Title: Rattus norvegicus Dvl1 Segment polarity protein dishevelled homolog DVL-1

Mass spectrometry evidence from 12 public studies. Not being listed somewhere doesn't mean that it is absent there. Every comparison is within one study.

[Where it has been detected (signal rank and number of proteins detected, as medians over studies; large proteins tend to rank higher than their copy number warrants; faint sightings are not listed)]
spermatids [#1300 of 4200 (1 study)]
spermatocytes [#1600 of 4300 (1 study)]
medial prefrontal cortex [#2600 of 4500 (1 study)]
lateral septum [#2400 of 3800 (1 study)]
testis [#3100 of 5600 (1 study)]
hippocampus [#4100 of 8500 (2 studies, 3800 to 4400)]
frontal cortex [#4100 of 6700 (1 study)]
bone marrow mesenchymal stromal cells [#4600 of 7300 (1 study)]
INS-1E cells [#6800 of 10000 (1 study)]

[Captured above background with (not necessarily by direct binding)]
TTBK2 pull-down vs GFP control — streptavidin pull-downs of biotinylated proteins from cultured rat cortical neurons expressing BioID2 fusions — quantified only in TTBK2 bait (n=3)

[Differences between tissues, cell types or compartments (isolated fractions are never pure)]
cytoplasm vs total lysate — Rattus norvegicus INS-1E cells — 2.2-fold higher (n=3)
liver vs brain — Rattus norvegicus — 12-fold higher (n=8, technical repeats)

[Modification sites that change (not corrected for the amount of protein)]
S676 and/or S679 phosphorylation (Q9WVB9): hyperosmotic stress vs untreated — differentiated rat L6 myotubes — 1.8-fold higher (n=3)